Drosophila melanogaster hyd (E3 ubiquitin-protein ligase hyd)

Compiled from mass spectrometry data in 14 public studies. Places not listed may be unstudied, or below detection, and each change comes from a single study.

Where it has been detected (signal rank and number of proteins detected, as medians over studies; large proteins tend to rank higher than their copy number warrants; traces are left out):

- S2R+ cells | rank 260 of 4200 (1 study)
- head | rank 500 of 5300 (3 studies, 410 to 3900)
- testis | rank 1300 of 5700 (1 study)
- preblastoderm embryo extract | rank 920 of 2500 (1 study)
- embryo | rank 860 of 1600 (1 study)
- prepupa | rank 3500 of 6900 (1 study)
- larva | rank 3100 of 5000 (1 study)

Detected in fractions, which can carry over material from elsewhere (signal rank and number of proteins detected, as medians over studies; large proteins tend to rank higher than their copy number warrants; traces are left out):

- ovarian somatic cells, chromatin | rank 110 of 690 (1 study)
- S2 cells, lipid droplets | rank 840 of 4100 (1 study)

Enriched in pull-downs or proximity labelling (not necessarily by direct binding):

- NTAP-Ph pull-down vs mock pull-down [anti-protein A pull-downs from cryo-milled Drosophila melanogaster embryos]: 3.7x (n=3)
- cytosolic V5-TurboID vs lacZ without TurboID [NeutrAvidin pull-downs of biotinylated proteins from fat body of Drosophila melanogaster larvae 0 h after wing imaginal disc ablation]: 12x (n=3)
- cytosolic V5-TurboID vs lacZ without TurboID [NeutrAvidin pull-downs of biotinylated proteins from fat body of non-ablated Drosophila melanogaster larvae, sampled at the 0 h time point]: 13x (n=3)
- FLAG-dIntS13 wild-type pull-down vs naive cells pull-down [anti-FLAG pull-downs from nuclear extracts of Drosophila S2 cells]: quantified only in dIntS13 wild type (n=3)
- V5-Sting pull-down vs EGFP control [anti-V5 pull-downs from Drosophila melanogaster S2 cells]: 5x (n=6)
- V5-Sting with cGAS pull-down vs EGFP control [anti-V5 pull-downs from Drosophila melanogaster S2 cells]: 4x (n=6)